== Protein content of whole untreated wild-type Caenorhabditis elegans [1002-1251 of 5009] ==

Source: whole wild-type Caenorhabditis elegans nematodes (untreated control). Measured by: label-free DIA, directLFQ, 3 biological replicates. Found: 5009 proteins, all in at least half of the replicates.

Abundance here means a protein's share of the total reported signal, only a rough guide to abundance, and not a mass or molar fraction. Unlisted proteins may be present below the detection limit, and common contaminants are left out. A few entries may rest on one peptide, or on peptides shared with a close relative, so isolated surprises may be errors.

1002. fubl-1 K Homology domain-containing protein; 120 ppm
1003. CELE_F59B1.2 Secreted protein; 120 ppm
1004. CELE_F48E8.3 fumarate reductase (NADH); 120 ppm
1005. pycr-1 Pyrroline-5-carboxylate reductase; 120 ppm
1006. mcm-2 DNA replication licensing factor MCM2; 120 ppm
1007. mrg-1 Mortality factor related protein 1; 120 ppm
1008. dis-3 Probable exosome complex exonuclease RRP44; 120 ppm
1009. czw-1 Centromere/kinetochore protein zw10 homolog; 120 ppm
1010. nex-2 Annexin; 120 ppm
1011. sdha-2 Succinate dehydrogenase [ubiquinone] flavoprotein subunit, mitochondrial; 120 ppm
1012. CELE_Y25C1A.13 Delta(3,5)-Delta(2,4)-dienoyl-CoA isomerase, mitochondrial; 120 ppm
1013. ufd-2 Ubiquitin conjugation factor E4 ufd-2; 120 ppm
1014. C24H12.4 RNA helicase; 120 ppm
1015. vps-2 Charged multivesicular body protein 2a; 110 ppm
1016. rpb-2 DNA-directed RNA polymerase II subunit RPB2; 110 ppm
1017. dig-1 Mesocentin; 110 ppm
1018. stt-3 Dolichyl-diphosphooligosaccharide--protein glycosyltransferase subunit stt-3; 110 ppm
1019. lys-4 LYSozyme; 110 ppm
1020. skpo-3 peroxidase; 110 ppm
1021. xpo-7 Exportin-7; 110 ppm
1022. tiar-1 Cytotoxic granule-associated RNA binding protein tiar-1; 110 ppm
1023. ppw-2 Piwi domain-containing protein; 110 ppm
1024. CELE_M142.5 AD domain-containing protein; 110 ppm
1025. spt-5 Transcription elongation factor SPT5; 110 ppm
1026. let-70 Ubiquitin-conjugating enzyme E2 2; 110 ppm
1027. ndua-12 Probable NADH dehydrogenase [ubiquinone] 1 alpha subcomplex subunit 12; 110 ppm
1028. let-630 Small ribosomal subunit protein mS39; 110 ppm
1029. CELE_F36A2.7 Cytochrome c oxidase subunit 4; 110 ppm
1030. sma-1 Spectrin beta chain; 110 ppm
1031. dlat-2 2-oxoacid dehydrogenase acyltransferase catalytic domain-containing protein; 110 ppm
1032. upp-1 Uridine and thymidine phosphorylase; 110 ppm
1033. gfat-2 glutamine--fructose-6-phosphate transaminase (isomerizing); 110 ppm
1034. gst-10 Glutathione S-transferase P 10; 110 ppm
1035. Y92H12BR.3 Uncharacterized protein Y92H12BR.3; 110 ppm
1036. ccar-1 SAP domain-containing ribonucleoprotein; 110 ppm
1037. pfn-2 Profilin-2; 110 ppm
1038. nep-22 Neprilysin; 110 ppm
1039. rnp-3 RRM domain-containing protein; 110 ppm
1040. unc-132 NadR/Ttd14 AAA domain-containing protein; 110 ppm
1041. ule-3 Uterine Lumin Expressed/locailized; 110 ppm
1042. CELE_F38A1.8 SRP54-type proteins GTP-binding domain-containing protein; 110 ppm
1043. nex-3 Annexin; 110 ppm
1044. C30G12.2 DeHydrogenases, Short chain; 110 ppm
1045. alh-5 Aldehyde dehydrogenase; 110 ppm
1046. sec-11 Signal peptidase complex catalytic subunit SEC11; 110 ppm
1047. Y54E10A.10 Ribosome production factor 2 homolog; 110 ppm
1048. sup-46 RRM domain-containing protein; 110 ppm
1049. CELE_F21C10.7 Ig-like domain-containing protein; 110 ppm
1050. arrd-25 Arrestin C-terminal-like domain-containing protein; 110 ppm
1051. mrps-9 Small ribosomal subunit protein uS9m; 110 ppm
1052. npp-13 Nuclear pore protein; 110 ppm
1053. acs-11 Fatty Acid CoA Synthetase family; 110 ppm
1054. wah-1 Pyr_redox_2 domain-containing protein; 110 ppm
1055. lin-53 Probable histone-binding protein lin-53; 110 ppm
1056. mrps-5 Small ribosomal subunit protein uS5m; 110 ppm
1057. dpf-4 Peptidase S9 prolyl oligopeptidase catalytic domain-containing protein; 110 ppm
1058. deps-1 P-granule-associated protein deps-1; 110 ppm
1059. mrps-22 Mitochondrial Ribosomal Protein, Small; 110 ppm
1060. pas-2 Proteasome subunit alpha type-2; 110 ppm
1061. cdc-5l Cell division cycle 5-like protein; 110 ppm
1062. ubh-4 Ubiquitin carboxyl-terminal hydrolase ubh-4; 110 ppm
1063. fat-6 Delta(9)-fatty-acid desaturase fat-6; 110 ppm
1064. drr-2 RRM domain-containing protein; 110 ppm
1065. cpsf-3 Cleavage and polyadenylation specificity factor subunit 3; 110 ppm
1066. txl-1 Thioredoxin-like protein; 100 ppm
1067. smz-2 PDZ domain-containing protein; 100 ppm
1068. pcyt-1 Putative choline-phosphate cytidylyltransferase; 100 ppm
1069. CELE_F19B6.1 Uridine kinase; 100 ppm
1070. ZK1073.1 Uncharacterized protein ZK1073.1; 100 ppm
1071. rde-12 DEAD-box ATP-dependent RNA helicase rde-12; 100 ppm
1072. cah-4 Alpha-carbonic anhydrase domain-containing protein; 100 ppm
1073. C01B10.3 Endonuclease/exonuclease/phosphatase family protein; 100 ppm
1074. eif-3.j Eukaryotic translation initiation factor 3 30 kDa subunit; 100 ppm
1075. rfc-3 Replication factor C subunit 3; 100 ppm
1076. rict-1 RICTOR_N domain-containing protein; 100 ppm
1077. snx-6 PX domain-containing protein; 100 ppm
1078. CELE_Y54E5A.2 Recep_L_domain domain-containing protein; 100 ppm
1079. eat-3 Dynamin-like GTPase OPA1, mitochondrial; 100 ppm
1080. bub-3 Mitotic checkpoint protein bub-3; 100 ppm
1081. spcs-3 Signal peptidase complex subunit 3; 100 ppm
1082. spd-5 Spindle-defective protein 5; 100 ppm
1083. ddb-1 DNA damage-binding protein 1; 100 ppm
1084. ncx-2 Calx-beta domain-containing protein; 100 ppm
1085. mrpl-44 Large ribosomal subunit protein mL44; 100 ppm
1086. ife-1 Eukaryotic translation initiation factor 4E-1; 100 ppm
1087. col-124 Nematode cuticle collagen N-terminal domain-containing protein; 100 ppm
1088. acly-2 ATP-citrate synthase; 100 ppm
1089. emc-1 ER membrane protein complex subunit 1; 100 ppm
1090. semo-1 Methanethiol oxidase; 100 ppm
1091. alh-7 Succinate-semialdehyde dehydrogenase, mitochondrial; 100 ppm
1092. F23B12.7 Uncharacterized protein F23B12.7; 100 ppm
1093. egl-30 Guanine nucleotide-binding protein subunit alpha; 100 ppm
1094. CELE_M57.2 Geranylgeranyl transferase type-2 subunit alpha; 100 ppm
1095. CELE_Y75B8A.13 LOW QUALITY PROTEIN: titin; 100 ppm
1096. gyg-1 Glycogenin-1; 100 ppm
1097. lem-2 LEM protein 2; 100 ppm
1098. ykt-6 YKT6 (Yeast v-SNARE) homolog; 100 ppm
1099. CELE_Y94H6A.10 Ulp1 protease family, C-terminal catalytic domain containing protein; 100 ppm
1100. slc-25a18.1 Mitochondrial glutamate carrier 1; 100 ppm
1101. R102.4 Uncharacterized protein R102.4; 100 ppm
1102. prdh-1 Proline dehydrogenase 1, mitochondrial; 99 ppm
1103. CELE_T24H7.9 GyrI-like small molecule binding domain-containing protein; 99 ppm
1104. pcn-1 Proliferating cell nuclear antigen; 99 ppm
1105. C39B5.5 Cystatin domain-containing protein; 99 ppm
1106. perm-2 Secreted protein; 99 ppm
1107. lro-1 Lysosome-Related Organelle protein; 99 ppm
1108. dap-3 Small ribosomal subunit protein mS29; 99 ppm
1109. grwd-1 Glutamate-rich WD repeat-containing protein 1; 98 ppm
1110. chp-1 Cysteine and histidine-rich domain-containing protein 1; 98 ppm
1111. mvk-1 GHMP kinase C-terminal domain-containing protein; 98 ppm
1112. ecps-1 Proteasome component Ecm29 N-terminal domain-containing protein; 98 ppm
1113. dnj-17 DnaJ homolog subfamily C member 21; 98 ppm
1114. dnj-7 J domain-containing protein; 98 ppm
1115. CELE_W09C5.1 Ribosome biogenesis protein NSA2 homolog; 98 ppm
1116. F15G9.1 Uncharacterized protein F15G9.1; 97 ppm
1117. cpt-1 carnitine O-palmitoyltransferase; 97 ppm
1118. CELE_F17A9.4 NADH:flavin oxidoreductase/NADH oxidase N-terminal domain-containing protein; 97 ppm
1119. C46G7.2 Uncharacterized protein; 97 ppm
1120. npp-7 RanBP2-type domain-containing protein; 97 ppm
1121. CELE_Y45F10B.13 Chitin-binding type-2 domain-containing protein; 97 ppm
1122. cdr-4 CaDmium Responsive; 97 ppm
1123. snx-1 PX domain-containing protein; 96 ppm
1124. F42A8.1 Uncharacterized protein F42A8.1; 96 ppm
1125. cdkr-3 CDK5RAP3 protein homolog; 96 ppm
1126. abts-1 Anion exchange protein; 96 ppm
1127. cox-6b Cytochrome oxidase c subunit VIb; 96 ppm
1128. dod-19 IgGFc_binding domain-containing protein; 96 ppm
1129. calu-1 Reticulocalbin-3; 96 ppm
1130. CELE_Y51H7C.13 CC domain-containing protein; 96 ppm
1131. ufl-1 E3 UFM1-protein ligase 1 homolog; 96 ppm
1132. ugt-46 Putative UDP-glucuronosyltransferase ugt-46; 96 ppm
1133. mct-3 Major facilitator superfamily (MFS) profile domain-containing protein; 96 ppm
1134. pqn-87 MATH domain-containing protein; 95 ppm
1135. T19H12.2 Acidic leucine-rich nuclear phosphoprotein 32-related protein 2; 95 ppm
1136. glrx-3 Glutaredoxin 3; 95 ppm
1137. CELE_F42C5.9 PH domain-containing protein; 95 ppm
1138. mrpl-37 Large ribosomal subunit protein mL37; 95 ppm
1139. exc-15 NADP-dependent oxidoreductase domain-containing protein; 95 ppm
1140. col-119 Nematode cuticle collagen N-terminal domain-containing protein; 94 ppm
1141. cyk-7 Cytokinesis defective protein 7; 94 ppm
1142. grd-3 Ground-like domain-containing protein; 94 ppm
1143. let-92 Serine/threonine-protein phosphatase 2A catalytic subunit; 94 ppm
1144. dhs-24 Retinol dehydrogenase 13; 94 ppm
1145. ndua-1 NADH dehydrogenase [ubiquinone] 1 alpha subcomplex subunit 1; 94 ppm
1146. CELE_F56A8.3 Disease resistance R13L4/SHOC-2-like LRR domain-containing protein; 94 ppm
1147. cpr-5 Cathepsin B-like cysteine proteinase 5; 94 ppm
1148. pyk-2 Pyruvate kinase; 94 ppm
1149. pges-2 Prostaglandin E synthase 2; 94 ppm
1150. rpoa-1 DNA-directed RNA polymerase subunit; 94 ppm
1151. agxt-1 Alanine--glyoxylate aminotransferase; 94 ppm
1152. CELE_Y48G10A.1 S-formylglutathione hydrolase; 93 ppm
1153. CELE_F55F10.1 Midasin; 93 ppm
1154. adr-1 A-to-I RNA editing regulator adr-1; 93 ppm
1155. CELE_F38A5.2 TraB domain-containing protein; 93 ppm
1156. gst-26 glutathione transferase; 93 ppm
1157. arl-8 ADP-ribosylation factor-like protein 8B; 93 ppm
1158. mtr-4 mRNA transport homolog 4; 93 ppm
1159. rme-2 EGF-like domain-containing protein; 93 ppm
1160. cls-2 Protein CLASP-2; 93 ppm
1161. CELE_Y16B4A.2 Carboxypeptidase; 93 ppm
1162. fbxa-72 DUF38 domain-containing protein; 92 ppm
1163. del-6 Amiloride-sensitive sodium channel; 92 ppm
1164. uba-5 Ubiquitin-like modifier-activating enzyme 5; 92 ppm
1165. C47B2.2 Phosphoribosyltransferase domain-containing protein; 91 ppm
1166. cey-1 CSD domain-containing protein; 91 ppm
1167. penr-1 HMG box domain-containing protein; 90 ppm
1168. csn-3 COP9 signalosome complex subunit 3; 90 ppm
1169. skpo-1 Peroxidase skpo-1; 90 ppm
1170. C23H3.2 DUF3810 domain-containing protein; 90 ppm
1171. cysl-3 Cysteine synthase 3; 90 ppm
1172. let-721 Electron transfer flavoprotein-ubiquinone oxidoreductase, mitochondrial; 90 ppm
1173. vha-1 V-type proton ATPase 16 kDa proteolipid subunit c 1; 90 ppm
1174. nol-6 Nucleolar protein 6; 90 ppm
1175. mrps-15 Small ribosomal subunit protein uS15m; 90 ppm
1176. prg-1 Piwi-like protein 1; 89 ppm
1177. smc-3 Structural maintenance of chromosomes protein 3; 89 ppm
1178. fzo-1 Transmembrane GTPase fzo-1; 89 ppm
1179. C32D5.8 protein-disulfide reductase; 89 ppm
1180. mct-4 MFS domain-containing protein; 89 ppm
1181. snap-1 Alpha-soluble NSF attachment protein; 89 ppm
1182. ivns-1 BTB domain-containing protein; 89 ppm
1183. srp-7 Serpin domain-containing protein; 89 ppm
1184. mrpl-50 Large ribosomal subunit protein mL50; 89 ppm
1185. imp-2 Intramembrane protease 2; 89 ppm
1186. snx-3 Sorting nexin-3; 89 ppm
1187. rnr-2 Ribonucleoside-diphosphate reductase small chain; 88 ppm
1188. emc-2 ER membrane protein complex subunit 2; 88 ppm
1189. rsp-2 Probable splicing factor, arginine/serine-rich 2; 88 ppm
1190. nsph-3.2 Nematode Specific Peptide family; 88 ppm
1191. ttr-46 Transthyretin-like protein 46; 88 ppm
1192. arx-2 Actin-related protein 2; 88 ppm
1193. CELE_Y47G6A.21 DeHydrogenases, Short chain; 87 ppm
1194. cor-1 Coronin-like protein cor-1; 87 ppm
1195. xpo-2 Exportin-2; 87 ppm
1196. ppm-2 Probable protein phosphatase 2C T23F11.1; 87 ppm
1197. B0024.11 Putative pseudouridine synthase B0024.11; 87 ppm
1198. rsp-6/rsp-3 Probable splicing factor, arginine/serine-rich 6; 87 ppm
1199. sod-1 Superoxide dismutase [Cu-Zn]; 87 ppm
1200. cpr-9 Peptidase C1A papain C-terminal domain-containing protein; 87 ppm
1201. F52B11.2 Probable phosphomannomutase; 87 ppm
1202. apa-2 AP-2 complex subunit alpha; 87 ppm
1203. nxf-1 Nuclear RNA export factor 1; 87 ppm
1204. mrpl-47 Large ribosomal subunit protein uL29m; 86 ppm
1205. ndrr-1 Protein NDRG3; 86 ppm
1206. cisd-3.2 Iron-binding zinc finger CDGSH type domain-containing protein; 86 ppm
1207. gcs-1 Glutamate--cysteine ligase; 86 ppm
1208. ajm-1 Apical junction molecule ajm-1; 86 ppm
1209. CELE_Y71G12B.10 hydroxymethylglutaryl-CoA lyase; 86 ppm
1210. arx-3 Actin-related protein 2/3 complex subunit; 86 ppm
1211. CELE_T19D12.4 VWFA domain-containing protein; 86 ppm
1212. arx-1 Actin-related protein 3; 86 ppm
1213. sly-1 Sec1 family domain-containing protein 1; 86 ppm
1214. lsm-4 Probable U6 snRNA-associated Sm-like protein LSm4; 86 ppm
1215. lbp-5 Fatty acid-binding protein homolog 5; 85 ppm
1216. dylt-1 DYnein Light chain (Tctex type); 85 ppm
1217. CELE_Y37E11AM.3 3-dehydrosphinganine reductase; 85 ppm
1218. idhg-2 Isocitrate dehydrogenase [NAD] subunit, mitochondrial; 85 ppm
1219. C49A9.9 FHA domain-containing protein; 85 ppm
1220. hrpf-1 RRM domain-containing protein; 85 ppm
1221. dhod-1 Dihydroorotate dehydrogenase (quinone), mitochondrial; 85 ppm
1222. C49F8.3 Domain of unknown function DB domain-containing protein; 85 ppm
1223. sco-1 Thioredoxin domain-containing protein; 85 ppm
1224. bre-1 GDP-mannose 4,6 dehydratase 1; 84 ppm
1225. F26H9.5 Probable phosphoserine aminotransferase; 84 ppm
1226. thoc-1 Death domain-containing protein; 84 ppm
1227. ugt-58 Putative UDP-glucuronosyltransferase ugt-58; 84 ppm
1228. pept-1 Peptide transporter family 1; 84 ppm
1229. Y45G12B.3 L-2-hydroxyglutarate dehydrogenase, mitochondrial; 84 ppm
1230. rab-8 Rab8; 84 ppm
1231. col-181 Nematode cuticle collagen N-terminal domain-containing protein; 84 ppm
1232. stl-1 Stomatin-like protein stl-1; 83 ppm
1233. nspg-10 Secreted protein; 83 ppm
1234. CELE_Y73E7A.1 Coiled-coil domain-containing protein; 83 ppm
1235. adah-1 adenosine deaminase; 83 ppm
1236. C53H9.2 Large subunit GTPase 1 homolog; 83 ppm
1237. sftb-2 PSP proline-rich domain-containing protein; 83 ppm
1238. hrpu-2 RRM domain-containing protein; 83 ppm
1239. abtm-1 Iron-sulfur clusters transporter ABCB7, mitochondrial; 83 ppm
1240. C02F5.3 Uncharacterized GTP-binding protein C02F5.3; 83 ppm
1241. dlg-1 Disks large homolog 1; 83 ppm
1242. npp-15 Nuclear pore complex protein 15; 82 ppm
1243. CELE_Y53C12B.1 U3 small nucleolar RNA-associated protein 13 C-terminal domain-containing protein; 82 ppm
1244. byn-1 Uncharacterized protein byn-1; 82 ppm
1245. rplp-2.1 Large ribosomal subunit protein P2; 82 ppm
1246. npp-20 Protein SEC13 homolog; 82 ppm
1247. arx-4 Probable actin-related protein 2/3 complex subunit 2; 82 ppm
1248. CELE_T07D3.9 HotDog ACOT-type domain-containing protein; 82 ppm
1249. prp-17 Pre-mRNA-processing factor 17; 81 ppm
1250. faah-2 fatty acid amide hydrolase; 81 ppm
1251. mask-1 Ankyrin repeat and KH domain-containing protein mask-1; 81 ppm